Putative two-component response regulator (PA14_55810), Pseudomonas aeruginosa [A0A0H2ZGE3]

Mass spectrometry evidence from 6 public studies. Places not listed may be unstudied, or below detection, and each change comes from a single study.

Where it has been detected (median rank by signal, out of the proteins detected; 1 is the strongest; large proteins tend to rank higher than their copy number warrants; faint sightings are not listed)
  cultured cells; rank 1100 of 2600 (5 studies, 480 to 2400)

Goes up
  transition to carbon starvation (immediately after switch) vs 48 h nitrogen starvation, in Pseudomonas aeruginosa UCBPP-PA14 cells in MOPS minimal medium: 1.8-fold (n=4)
  24 h carbon starvation (after nitrogen starvation) vs 48 h nitrogen starvation, in Pseudomonas aeruginosa UCBPP-PA14 cells in MOPS minimal medium: 1.6-fold (n=4)
  nutrient-replete growth vs 48 h nitrogen starvation, in Pseudomonas aeruginosa UCBPP-PA14 cells in MOPS minimal medium: 1.7-fold (n=4)
  6 h vs 1 h of growth, in Pseudomonas aeruginosa PA14 liquid cultures: 3.1-fold (n=4)
  10 h vs 1 h of growth, in Pseudomonas aeruginosa PA14 liquid cultures: 1.9-fold (n=4)